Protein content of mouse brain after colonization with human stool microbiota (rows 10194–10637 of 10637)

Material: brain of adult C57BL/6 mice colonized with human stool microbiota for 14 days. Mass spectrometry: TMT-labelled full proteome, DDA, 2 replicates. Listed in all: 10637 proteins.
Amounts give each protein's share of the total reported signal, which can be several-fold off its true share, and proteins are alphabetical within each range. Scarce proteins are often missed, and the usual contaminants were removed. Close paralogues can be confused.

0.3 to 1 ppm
- Adgrf1 [Q8VEC3]
- Adh7 [Q64437]
- Albfm1 [F8VQ07]
- Alkbh1 [P0CB42]
- Ankfn1 [A0A571BF63]
- Ano9 [P86044]
- Anxa8 [O35640]
- Arhgap28 [Q8BN58]
- Arhgap30 [Q640N3]
- Arln [Q99M08]
- Atf7 [Q8R0S1]
- B3gat2 [P59270]
- B4galt5 [Q9JMK0]
- BC035947 [B2RQY6]
- Bcl2l14 [Q9CPT0]
- Bhlhe40 [O35185]
- Btk [P35991]
- Ca11 [O70354]
- Casq1 [O09165]
- Ccdc28b [Q8CEG5]
- Ccdc40 [Q8BI79]
- Ccdc88b [Q4QRL3]
- Cdc42ep3 [Q9CQC5]
- Cdin1 [Q3U4G0]
- Cdk1 [P11440]
- Cdkl1 [Q8CEQ0]
- Cdkn2d [Q60773]
- Cep126 [Q0VBV7]
- Cep152 [A2AUM9]
- Cep83 [Q9D5R3]
- Cep89 [Q9CZX2]
- Cfap74 [Q3UY96]
- Cfap97 [Q6ZPR1]
- Chia [Q91XA9]
- Chrd [Q9Z0E2]
- Chst15 [Q91XQ5]
- Cldn14 [Q9Z0S3]
- Clec11a [O88200]
- Clec14a [Q8VCP9]
- Col25a1 [Q99MQ5]
- Colgalt2 [Q6NVG7]
- Cped1 [B2RX70]
- Creb3 [Q61817]
- Crh [Q8CIT0]
- Cxcl12 [P40224]
- Cyp2b9 [P12790]
- Cyp4f17 [G3UW78]
- Ddr2 [Q62371]
- Dgkk [F6UUZ3]
- Dpf1 [Q9QX66]
- Dusp16 [Q6PCP3]
- Ebf3 [O08791]
- Edem1 [Q925U4]
- Egr1 [P08046]
- Endou [Q3V188]
- Erich4 [Q3UNU4]
- Esco1 [Q69Z69]
- Etv3 [Q8R4Z4]
- Eva1b [Q8K2Y3]
- Ext1 [P97464]
- F8 [Q06194]
- Fam110a [Q8R184]
- Fbln7 [Q501P1]
- Fcgr4 [A0A0B4J1G0]
- Fdxacb1 [Q3UY23]
- Fli1 [P26323]
- Ftsj1 [Q8CBC7]
- Gabrg3 [P27681]
- Galnt9 [G3X942]
- Gas1 [Q01721]
- Gcgr [Q61606]
- Ggt6 [Q6PDE7]
- Gimap1 [P70224]
- Gimap7 [Q8R379]
- Gipc3 [Q8R5M0]
- Gm2663 [F6R7E8]
- Gpatch4 [Q3TFK5]
- Gpn3 [Q9D3W4]
- Gpr39 [Q5U431]
- Gramd1c [Q8CI52]
- Gsap [Q3TCV3]
- Hat1 [Q8BY71]
- Haus4 [Q8BFT2]
- Hbq1b [Q3U0A6]
- Hexim2 [Q3TVI4]
- Hipk1 [O88904]
- Hmgxb3 [Q6AXF8]
- Hpdl [Q8K248]
- Hrc [G5E8J6]
- Hs3st1 [O35310]
- Ice1 [E9Q286]
- Ifi44 [Q8BV66]
- Ighv5-9-1 [A0A075B5Q6]
- Igkv9-124 [A0A075B5K2]
- Igsf10 [Q3V1M1]
- Ints15 [Q8BGA7]
- Ippk [Q6P1C1]
- Itprip [Q3TNL8]
- Jade3 [Q6IE82]
- Jag1 [Q9QXX0]
- Jarid2 [Q62315]
- Jkamp [Q8BI36]
- Kansl1 [Q80TG1]
- Katna1 [Q9WV86]
- Kcnq1 [P97414]
- Kctd15 [Q8K0E1]
- Kel [Q9EQF2]
- Kif26b [Q7TNC6]
- Klhl17 [Q6TDP3]
- Klhl8 [P59280]
- Kmt5b [Q3U8K7]
- Kmt5c [Q6Q783]
- Lmbr1 [Q9JIT0]
- Loxl2 [P58022]
- Loxl3 [Q9Z175]
- Lrrc42 [Q8R2U7]
- Lsm11 [Q8BUV6]
- Ly75 [Q60767]
- Maf [P54843]
- Mcub [Q810S1]
- Megf10 [Q6DIB5]
- Mex3c [Q05A36]
- Mex3d [Q3UE17]
- Mknk2 [Q8CDB0]
- Mmp2 [P33434]
- Mrnip [Q9D1F5]
- Mst1 [P26928]
- Ndst2 [P52850]
- Nipal2 [Q91WC7]
- Nog [P97466]
- Npas2 [P97460]
- Nr3c2 [Q8VII8]
- Nrg1 [Q6DR98]
- Nrg2 [P56974]
- Pabpc2 [Q62029]
- Pcdhga6 [Q91XY2]
- Pdcd7 [Q9WTY1]
- Pdgfd [Q925I7]
- Pgap6 [Q9ESN3]
- Phc1 [Q64028]
- Phf20 [Q8BLG0]
- Pla2g4c [Q64GA5]
- Pola1 [P33609]
- Poli [Q6R3M4]
- Ppm1j [Q149T7]
- Ptch1 [Q61115]
- Uncharacterized protein C15orf39 homolog (Q3TEI4)
- Uncharacterized protein C8orf34 homolog (Q8BZJ8)
- Uncharacterized protein C9orf40 homolog (Q8VCE4)
- Rad51d [O55230]
- Rad9a [Q9Z0F6]
- Rapsn [P12672]
- Raver2 [Q7TPD6]
- Rbm43 [Q99J64]
- Rbms2 [Q8VC70]
- Recql4 [Q75NR7]
- Rexo1 [Q7TT28]
- Rgs18 [Q99PG4]
- Rnd1 [Q8BLR7]
- Rnf125 [Q9D9R0]
- Rnf128 [Q9D304]
- Rpa3 [Q9CQ71]
- Rrad [O88667]
- Rwdd3 [Q8VIL2]
- Saa1 [P05366]
- Samd10 [Q7TST3]
- Sbno2 [Q7TNB8]
- Scmh1 [Q8K214]
- Scnn1g [Q9WU39]
- Setdb2 [Q8C267]
- Slc35d2 [Q762D5]
- Slc38a5 [Q3U1J0]
- Slc38a7 [Q8BWH0]
- Smoc2 [Q8CD91]
- Spa17 [Q62252]
- Spint1 [Q9R097]
- Srrd [Q8K2M3]
- Sulf2 [Q8CFG0]
- Sult1e1 [P49891]
- Tada2b [D3Z4Z0]
- Taf9 [Q8VI33]
- Tafa2 [Q7TPG7]
- Tasp1 [Q8R1G1]
- Tfap2b [Q61313]
- Tmem139 [E9PX92]
- Tmem150a [Q91WN2]
- Tmem176a [Q9DCS1]
- Tnfsf10 [P50592]
- Tnni2 [P13412]
- Tnrc18 [Q80WC3]
- Tob1 [Q61471]
- Tor4a [Q8BH02]
- Tpcn2 [Q8BWC0]
- Trerf1 [Q8BXJ2]
- Trmt2b [Q8BQJ6]
- Trpm4 [Q7TN37]
- Tstd2 [Q3U269]
- Upk2 [P38575]
- Usp21 [Q9QZL6]
- Vangl1 [Q80Z96]
- Xpa [Q64267]
- Ybx2 [Q9Z2C8]
- Zbtb41 [Q811F1]
- Zfp217 [Q3U0X6]
- Zfp292 [Q9Z2U2]
- Zfp869 [Q9DC47]
- Zmynd10 [Q99ML0]
- Znf654 [Q9DAU9]
- Znhit3 [Q9CQK1]

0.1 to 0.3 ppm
- Aasdh [Q80WC9]
- Abcb1b [P06795]
- Acvr1 [P37172]
- Adh6a [E9Q5Z6]
- Aen [Q9CZI9]
- Akr1c12 [Q9JLI0]
- Apof [Q91V80]
- Arl4a [P61213]
- Armc5 [Q5EBP3]
- Asb7 [Q91ZU0]
- Asnsd1 [Q8BFS9]
- Asxl2 [Q8BZ32]
- Atad2 [Q8CDM1]
- Atg16l2 [Q6KAU8]
- B3galnt2 [Q8BG28]
- B4galnt4 [Q766D5]
- Bach2 [P97303]
- Bcl9 [Q9D219]
- Bcor [Q8CGN4]
- Bcorl1 [A2AQH4]
- Bend7 [Q8BSV3]
- Bhlhe22 [Q8C6A8]
- Bicral [Q8CHH5]
- Brms1 [Q99N20]
- C2cd3 [Q52KB6]
- Castor1 [Q9CWQ8]
- Casz1 [Q9CWL2]
- Ccdc125 [Q5U465]
- Ccdc30 [Q8BVF4]
- Ccdc8 [D3YZV8]
- Cep162 [Q6ZQ06]
- Cep164 [Q5DU05]
- Cep63 [Q3UPP8]
- Cfap20dc [Q6P2K3]
- Chek2 [Q9Z265]
- Chst14 [Q80V53]
- Cilk1 [Q9JKV2]
- Clec1b [Q9JL99]
- Col6a4 [A2AX52]
- Cyp26b1 [Q811W2]
- Ddb2 [Q99J79]
- Dnaaf11 [O88978]
- Dnaaf19 [Q9D9P2]
- Dnajc14 [Q921R4]
- Dnase1l3 [O55070]
- Dok3 [Q9QZK7]
- Efhc2 [Q9D485]
- Eif2ak1 [Q9Z2R9]
- Epb41l4a [P52963]
- Exoc3l1 [Q8BI71]
- Fam83g [Q5SWY7]
- Fbxo40 [P62932]
- Fhdc1 [Q3ULZ2]
- Frmpd1 [A2AKB4]
- Garem2 [Q6PAJ3]
- Gdpd3 [Q99LY2]
- Gfpt2 [Q9Z2Z9]
- Gimap6 [Q8K349]
- Gimd1 [E9PW74]
- Ginm1 [Q91WR6]
- Gpank1 [Q61858]
- Greb1l [B9EJV3]
- Gtf2ird1 [Q9JI57]
- Helq [Q2VPA6]
- Hhex [P43120]
- Hmcn1 [D3YXG0]
- Hps4 [Q99KG7]
- Htr2c [P34968]
- Hyal2 [O35632]
- Iffo2 [Q8R2V2]
- Ifit3b [E9PV48]
- Ifnar1 [P33896]
- Ikzf1 [Q03267]
- Il17rd [Q8JZL1]
- Ino80c [Q8BHA0]
- Ints6l [Q8BND4]
- Jun [P05627]
- Kctd14 [A0A0U1RNG7]
- Kctd6 [Q8BNL5]
- Kctd7 [Q8BJK1]
- Kifc5b [E9PUA5]
- Klhdc8a [Q91XA8]
- Lamb3 [Q61087]
- Lbhd2 [G3UW55]
- Lgals4 [Q8K419]
- Lins1 [Q3U1D0]
- Lrp10 [Q7TQH7]
- LRWD1 [Q8BUI3]
- Mak16 [Q8BGS0]
- Mettl8 [A2AUU0]
- Mfap2 [P55002]
- Mgat4a [Q812G0]
- Mlh3 [A0A1Y7VMP7]
- Mllt6 [B1AR10]
- Mlxip [Q2VPU4]
- Mmel1 [Q9JLI3]
- Mppe1 [Q80XL7]
- Mroh7 [A2AVR2]
- Ncf4 [P97369]
- Ndst4 [Q9EQW8]
- Net1 [Q9Z206]
- Neurod2 [Q62414]
- Nfatc2 [Q60591]
- Ninl [Q6ZQ12]
- Nod1 [Q8BHB0]
- Nr2c2ap [Q3TV70]
- Nr4a3 [Q9QZB6]
- Nxf3 [Q4ZGD9]
- Oas3 [Q8VI93]
- Onecut1 [O08755]
- Orc2 [Q60862]
- Ig kappa chain V-II region 2S1.3 (P01629)
- P3h3 [Q8CG70]
- Pabir2 [Q6NZE7]
- Pax6 [P63015]
- Pcdh12 [O55134]
- Pcdhb1 [Q91Y08]
- Pcdhb17 [Q91VD8]
- Pcdhga9 [Q91XX9]
- Pde6c [Q91ZQ1]
- Pear1 [Q8VIK5]
- Pheta1 [Q8BH49]
- Piwil4 [Q8CGT6]
- Pla2r1 [Q62028]
- Pm20d2 [A3KG59]
- Ppm1d [Q9QZ67]
- Prdm15 [E9Q8T2]
- Prdm16 [A2A935]
- Prlr [Q08501]
- Prxl2c [Q9D1A0]
- Ptchd4 [B9EKX1]
- Ptpro [E9Q612]
- Pwwp2b [E9Q9M8]
- Uncharacterized protein C3orf38 homolog (Q3TTL0)
- Uncharacterized protein KIAA0825 homolog (Q3UPC7)
- Uncharacterized protein C2orf42 homolog (Q8R3C1)
- Rab19 [P35294]
- Rab20 [P35295]
- Rab39a [Q8BHD0]
- Rassf7 [Q9DD19]
- Rbm18 [Q9CR83]
- Rerg [Q8R367]
- Retnla [Q9EP95]
- Rhobtb1 [Q9DAK3]
- Rlf [A2A7F4]
- Rnase6 [Q9D244]
- Rp1l1 [Q8CGM2]
- Rtp3 [Q5QGU6]
- Scnm1 [Q8K136]
- Serpinb2 [P12388]
- Serpinb5 [P70124]
- Serpinb9g [Q8VHQ1]
- Setmar [Q80UJ9]
- Sh3tc2 [Q80VA5]
- Slc35f2 [Q7TML3]
- Slc36a2 [Q8BHK3]
- Slc52a3 [Q9D6X5]
- Smad9 [Q9JIW5]
- Snapc4 [Q8BP86]
- Sox17 [Q61473]
- Spire2 [Q8K1S6]
- Spn [P15702]
- Sppl3 [Q9CUS9]
- Stk40 [Q7TNL3]
- Sult2b1 [O35400]
- Tfec [Q9WTW4]
- Thrb [P37242]
- Tlr13 [Q6R5N8]
- Tmem52b [Q0VBF2]
- Tmprss2 [Q9JIQ8]
- Tmtc2 [Q56A06]
- Tnks2 [Q3UES3]
- Trim27 [Q62158]
- Trim45 [Q6PFY8]
- Tspan31 [Q9CQ88]
- Ttll4 [Q80UG8]
- Ube2s [Q921J4]
- Upk3b [Q80YF6]
- Utp14b [Q6EJB6]
- Vstm4 [T1NXB5]
- Wdr76 [A6PWY4]
- Zbtb1 [Q91VL9]
- Zbtb44 [Q8R0A2]
- Zbtb46 [Q8BID6]
- Zdhhc13 [Q9CWU2]
- Zdhhc4 [Q9D6H5]
- Zfp395 [E9Q5N9]
- Zfp623 [Q9CY99]
- Zfp799 [Q8BHK4]
- Zfpm2 [Q8CCH7]
- Zmym1 [Q3TJB1]
- Znf276 [Q8CE64]
- Znf277 [E9Q6D6]
- Znf628 [Q8CJ78]
- Znf827 [Q505G8]

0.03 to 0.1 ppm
- Abhd14a [Q922Q6]
- Aff1 [O88573]
- Camp [P51437]
- Cep192 [E9Q4Y4]
- Cep20 [Q9CZS3]
- Cep95 [Q8BVV7]
- Cyp3a16 [Q64481]
- E4f1 [Q8CCE9]
- Epha1 [Q60750]
- Gal3st1 [Q9JHE4]
- Hs3st3a1 [Q8BKN6]
- Inhbe [O08717]
- Irak3 [Q8K4B2]
- Kcp [Q3U492]
- Klb [Q99N32]
- Lgals12 [Q91VD1]
- Lrig2 [Q52KR2]
- Mki67 [E9PVX6]
- Nthl1 [O35980]
- Phtf2 [Q8CB19]
- Plb1 [Q3TTY0]
- Plek2 [Q9WV52]
- Pnrc1 [Q3TWH3]
- Pot1b [H7BX60]
- Prelid3b [Q9CYY7]
- R3hdm4 [Q4VBF2]
- Ranbp3l [Q6PDH4]
- Rnf19a [P50636]
- Sall1 [Q9ER74]
- Sik1 [Q60670]
- Slc34a2 [Q9DBP0]
- Spon2 [Q8BMS2]
- Spsb2 [O88838]
- Styx [Q60969]
- Supt20h [Q7TT00]
- Susd3 [Q9D176]
- Swt1 [Q9DBQ9]
- Trpv5 [P69744]
- Ttc23 [Q8CHY7]
- Ulbp1 [Q8HWA3]